# B1096A10.22-1 Os01g0855000 protein in Oryza sativa

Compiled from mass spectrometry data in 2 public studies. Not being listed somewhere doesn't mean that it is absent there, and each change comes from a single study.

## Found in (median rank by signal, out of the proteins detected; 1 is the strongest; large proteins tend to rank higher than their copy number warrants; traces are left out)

• seed [#3100 of 6000 (1 study)]
• leaf [#5100 of 7500 (1 study)]

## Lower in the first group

• leaves of two-week-old hydroponically grown rice plants; 150 mM NaCl (12 h) vs untreated: quantified only in 0 h (n=3)

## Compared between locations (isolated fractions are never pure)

• Oryza sativa; seed vs leaf: 2.3× higher (n=3)